Xanthine phosphoribosyltransferase (xpt) in Pseudomonas aeruginosa

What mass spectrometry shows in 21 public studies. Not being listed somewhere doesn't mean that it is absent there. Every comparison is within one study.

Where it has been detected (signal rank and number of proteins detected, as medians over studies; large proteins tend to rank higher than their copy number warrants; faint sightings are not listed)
  cultured cells (Pseudomonas aeruginosa with Pseudomonas phage phiKZ)  rank 380 of 3000 (2 studies, 280 to 490)
  cultured cells (Pseudomonas aeruginosa with Pseudomonas phage WCHPA-P1)  rank 760 of 3400 (1 study)
  cultured cells  rank 730 of 2800 (17 studies, middle half 620 to 1100)
  intracellular in epithelial cells (Pseudomonas aeruginosa with Homo sapiens)  rank 1000 of 4200 (1 study)

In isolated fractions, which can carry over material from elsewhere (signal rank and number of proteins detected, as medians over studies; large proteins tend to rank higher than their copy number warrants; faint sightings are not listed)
  cultured cells, soluble fraction  rank 290 of 2200 (1 study)
  cultured cells, membranes  rank 990 of 3600 (1 study)

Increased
  oxaborole-resistant mutant 5 vs wild type, in Pseudomonas aeruginosa cultured in LB medium to early stationary phase: 2× (n=4)
  oxaborole-resistant mutant 7 vs wild type, in Pseudomonas aeruginosa cultured in LB medium to early stationary phase: 1.7× (n=4)
  oxaborole-resistant mutant 10 vs wild type, in Pseudomonas aeruginosa cultured in LB medium to early stationary phase: 1.7× (n=4)
  oxaborole-resistant mutant 11 vs wild type, in Pseudomonas aeruginosa cultured in LB medium to early stationary phase: 1.9× (n=4)

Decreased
  carbenicillin (4 h) vs untreated 4 h control, in Pseudomonas aeruginosa clinical isolate LESB58 grown in cation-adjusted Mueller-Hinton broth: 1.8× (n=4)